Inter-alpha-trypsin inhibitor heavy chain 4 (Itih4), Rattus norvegicus [Q5EBC0]

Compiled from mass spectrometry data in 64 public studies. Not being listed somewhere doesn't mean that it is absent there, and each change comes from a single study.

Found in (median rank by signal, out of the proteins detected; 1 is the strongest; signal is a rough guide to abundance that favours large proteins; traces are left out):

blood serum	#30 of 660 (2 studies, 27 to 32)
skin	#45 of 780 (1 study)
blood plasma	#27 of 230 (3 studies, 14 to 32)
heart primordium	#180 of 7200 (1 study)
primitive heart tube	#220 of 7100 (1 study)
liver microtissues	#79 of 880 (1 study)
right atrium	#210 of 5700 (1 study)
cochlea	#130 of 2000 (1 study)
left atrium	#220 of 5600 (1 study)
bronchoalveolar lavage fluid	#73 of 470 (1 study)
cerebrospinal fluid	#110 of 730 (2 studies, 54 to 170)
blood	#160 of 1400 (1 study)
left ventricle	#340 of 5400 (1 study)
right ventricle	#370 of 5300 (1 study)
neurointermediate lobe of pituitary	#500 of 7400 (2 studies, 330 to 670)
heart left ventricle	#370 of 3300 (5 studies, 180 to 1100)
lung	#640 of 7600 (2 studies, 530 to 740)
heart	#480 of 3200 (10 studies, middle half 410 to 630)
visual cortex	#620 of 1900 (1 study)
ovary	#720 of 2400 (1 study)
periodontal ligament	#380 of 600 (1 study)
trigeminal ganglion	#1200 of 4800 (1 study)
urine	#720 of 1900 (1 study)
biotube graft	#720 of 1600 (1 study)
liver	#1100 of 3600 (8 studies, middle half 650 to 1200)
frontal cortex	#1600 of 6700 (1 study)
prostate	#1300 of 3900 (1 study)
kidney	#1900 of 6200 (4 studies, 1400 to 2600)
colon	#1200 of 1800 (1 study)
thymus	#1800 of 3800 (1 study)
testis	#2100 of 4400 (2 studies, 1500 to 2600)
submandibular gland	#2200 of 4700 (1 study)
skeletal muscle	#2000 of 3400 (1 study)
nucleus accumbens	#2700 of 5900 (2 studies, 2300 to 3000)
hippocampus	#2800 of 6500 (2 studies, 2400 to 3200)
cardiomyocytes	#2000 of 3000 (1 study)
glomerulus	#2800 of 6200 (1 study)
cerebellum molecular layer	#2700 of 5100 (1 study)
cerebellar white matter	#3000 of 4900 (1 study)
spinal cord	#4000 of 6700 (2 studies, 4000 to 4100)

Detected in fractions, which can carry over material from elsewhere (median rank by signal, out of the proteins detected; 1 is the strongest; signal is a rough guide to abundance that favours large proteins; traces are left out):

blood plasma, depleted of abundant proteins	#33 of 270 (3 studies, 1 to 45)
primary hepatocytes, culture medium	#130 of 720 (1 study)
right ventricle, mitochondria	#240 of 2500 (1 study)
liver, microsomes	#900 of 5400 (1 study)

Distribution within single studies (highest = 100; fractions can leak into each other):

lung 100, kidney 20, skeletal muscle 17, testis 13

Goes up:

Walker 256 tumour-bearing vs healthy control, both sedentary — blood serum of adult rats — 3.8x (n=5)
trained Walker 256 tumour-bearing vs healthy sedentary control — blood serum of adult rats — 4.9x (n=5)
4 h after 13.5 min ischemia-reperfusion vs early time point, without preconditioning — left ventricular myocardium of adult male Sprague-Dawley rats — 2.3x (n=8)
pregnancy (day 18 of gestation) vs non-pregnant — liver of adult female Wistar rats — 2.3x (n=7)
3 h after oleic acid vs before treatment — lung tissue of rats — 4.5x (n=3)
6 h after oleic acid vs before treatment — lung tissue of rats — 3.8x (n=3)
24 h after oleic acid vs before treatment — lung tissue of rats — 1.9x (n=3)
cryoapplication spinal cord injury site vs intact (15 h) — spinal cord of adult Sprague-Dawley rats — 8.6x (n=2)

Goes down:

ischemic preconditioning vs no preconditioning, 4 h after reperfusion from 13.5 min ischemia — left ventricular myocardium of adult male Sprague-Dawley rats — 1.8x (n=8)

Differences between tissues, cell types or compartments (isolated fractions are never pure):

brain vs liver — Rattus norvegicus — 3.6x lower (n=3)
defect callus with scaffold vs contralateral bone, diabetic rats, 21 days — femoral bone tissue of rats — 1.7x higher (n=4)
tubules vs glomeruli, after ex vivo perifusion — Rattus norvegicus — 4.6x lower (n=3)
lung vs kidney — Rattus norvegicus — 4.7x higher (n=4)
right atrium vs right ventricle — heart tissue of rats — 1.7x higher (n=3)